**Rbp7 Retinoid-binding protein 7, Mus musculus**

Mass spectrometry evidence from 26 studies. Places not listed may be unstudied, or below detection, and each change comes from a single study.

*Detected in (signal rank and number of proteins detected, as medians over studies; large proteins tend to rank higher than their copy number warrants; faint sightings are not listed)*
gonadal adipose tissue  no. 720 of 6400 (1 study)
subcutaneous white adipose tissue  no. 1900 of 7100 (2 studies, 810 to 3000)
epididymal white adipose tissue  no. 1900 of 5500 (4 studies, 1400 to 2400)
gonadal white adipocytes  no. 2500 of 7600 (1 study)
heart  no. 2300 of 4600 (7 studies, 1400 to 3500)
heart infarct border zone  no. 1800 of 2900 (1 study)
diaphragm  no. 2700 of 6100 (1 study)
skeletal muscle  no. 2900 of 6100 (2 studies, 2500 to 3300)
E0771 cells  no. 2900 of 6000 (1 study)
visceral adipose tissue  no. 3600 of 8700 (1 study)
subcutaneous adipose tissue  no. 3600 of 8700 (1 study)
stomach  no. 3300 of 7100 (1 study)
small intestine  no. 3100 of 6000 (2 studies, 2900 to 3200)
neuroblastoma tumor  no. 3800 of 8200 (2 studies, 3100 to 4400)
left ventricle  no. 2900 of 4800 (1 study)
brown adipose tissue  no. 3300 of 6100 (3 studies, 2200 to 3400)
right ventricle  no. 3200 of 4900 (1 study)
bEnd.3 cells  no. 3400 of 5600 (1 study)
mammary xenograft tumor (Homo sapiens with Mus musculus)  no. 4400 of 8100 (1 study)
large intestine  no. 4900 of 7300 (1 study)

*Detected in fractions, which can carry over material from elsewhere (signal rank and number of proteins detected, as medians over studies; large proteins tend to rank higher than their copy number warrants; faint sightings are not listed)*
gonadal white adipocytes, culture medium  no. 1300 of 6900 (1 study)

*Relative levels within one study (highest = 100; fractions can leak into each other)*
gonadal adipose tissue 100, subcutaneous white adipose tissue 89, heart 44, skeletal muscle 22, down to large intestine 8

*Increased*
5 uM corticosterone (24 h) vs medium control — mouse brain endothelial bEnd.3 cells — 1.8x (n=5)
high-fat diet-induced obesity vs chow-fed control — inguinal white adipose tissue of adult male C57BL/6J mice — 2.3x (n=5)
high-fat diet, L-NAME and chronic hypoxia vs standard chow diet — left ventricle of adult mice — 1.9x (n=5)
14-week-old vs 4-week-old females — paw skin (dermis and epidermis) of C57BL/6J mice — 3x (n=4)
high-fat diet, L-NAME and chronic hypoxia vs standard chow diet — right ventricle of adult mice — 3.5x (n=4)
chronic hypoxia added to high-fat diet and L-NAME vs high-fat diet and L-NAME alone — right ventricle of adult mice — 2.2x (n=5)
zileuton vs vehicle gel, both with imiquimod — back skin of adult mice — 2.7x (n=6)
cligosiban vs vehicle gel, both with imiquimod — back skin of adult mice — 2.2x (n=6)
cold (5 °C) vs thermoneutral (30 °C), 3 weeks — subcutaneous white adipose tissue of male C57BL/6J mice — 2.3x (n=5)

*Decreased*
medium from Atg7 knockout adipocytes vs medium from wild type adipocytes, both on high-fat diet — medium conditioned for 24 h by gonadal white adipose tissue adipocytes from high-fat-diet-fed mice — 3x (n=4)
imiquimod with vehicle gel vs vehicle gel only — back skin of adult mice — 1.6x (n=6)